## OLFM4 – Olfactomedin 4, Macaca mulatta [F7H4W7]

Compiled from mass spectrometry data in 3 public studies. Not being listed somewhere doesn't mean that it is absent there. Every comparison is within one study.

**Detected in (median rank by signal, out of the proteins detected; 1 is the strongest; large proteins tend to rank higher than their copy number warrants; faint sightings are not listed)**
stomach  #610 of 6600 (1 study)
seminal plasma  #890 of 1600 (1 study)
lung  #2000 of 6200 (1 study)
femoral artery  #1700 of 3500 (1 study)
duodenum  #2500 of 5900 (1 study)
spleen  #3200 of 6400 (1 study)

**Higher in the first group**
gestation day 135 vs day 85 [albumin-depleted amniotic fluid from pregnant rhesus macaques]: 1.7× (n=7)